== Francisella tularensis trhO tRNA uridine(34) hydroxylase ==

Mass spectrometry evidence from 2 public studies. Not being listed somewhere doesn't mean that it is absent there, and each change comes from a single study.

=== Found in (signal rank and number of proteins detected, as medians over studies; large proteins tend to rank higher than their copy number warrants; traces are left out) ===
cultured cells	rank 600 of 1300 (1 study)

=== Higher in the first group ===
Francisella novicida U112 (CIP56.12) bacterial cultures grown in MMH medium to late logarithmic phase | ldcF deletion vs wild type | 1.6× (n=5)

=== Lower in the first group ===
membrane-enriched fraction of Francisella tularensis subsp. novicida U112 cultures | lpxD1 null mutant vs wild type, both at 18 °C | quantified only in WT 18C (n=3)